Gallus gallus E3 ubiquitin-protein ligase RING2 (RNF2)

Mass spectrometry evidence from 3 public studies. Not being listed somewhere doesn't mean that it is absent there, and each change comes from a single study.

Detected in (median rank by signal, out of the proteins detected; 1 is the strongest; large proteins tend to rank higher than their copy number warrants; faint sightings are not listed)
- chondrogenic micromass culture  no. 2500 of 5900 (1 study)
- DT40 cells  no. 3700 of 6100 (1 study)
- midbrain  no. 3600 of 5800 (1 study)

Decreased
- day 6 vs day 1 of chondrogenic culture — chondrogenic micromass cultures from chicken embryonic limb bud chondroprogenitor cells — 2.3-fold (n=3)